Arabidopsis thaliana SURF1 (Surfeit locus protein 1)

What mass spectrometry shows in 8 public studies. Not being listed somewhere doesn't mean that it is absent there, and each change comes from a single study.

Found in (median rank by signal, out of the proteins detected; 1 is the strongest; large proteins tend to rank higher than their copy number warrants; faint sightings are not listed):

* cultured cells — #960 of 5100 (2 studies)
* root — #2600 of 4800 (1 study)
* whole plant — #7000 of 10000 (1 study)

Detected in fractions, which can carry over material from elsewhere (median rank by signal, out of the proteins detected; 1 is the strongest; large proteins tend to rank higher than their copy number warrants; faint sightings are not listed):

* root, plasma membrane — #1300 of 4800 (1 study)

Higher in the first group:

* leaves of mature rosette of Arabidopsis thaliana | ciaf1-1 mutant vs wild type Col-0 | 1.4x (n=2)

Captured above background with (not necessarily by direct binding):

* mRACE affinity purifications from seedlings of Arabidopsis thaliana | mRACE pull-down of MTF-labelled mitochondria vs wild-type negative control, seedlings | 7.9x (n=4)
* streptavidin pull-downs from 7-day-old Arabidopsis thaliana seedlings expressing TurboID-Venus-ROP6 vs streptavidin pull-downs from 7-day-old Arabidopsis thaliana seedlings expressing TurboID-YFP | TurboID-ROP6 pull-down vs TurboID-YFP alone, both mock-treated | quantified only in ROP6 mock (n=3)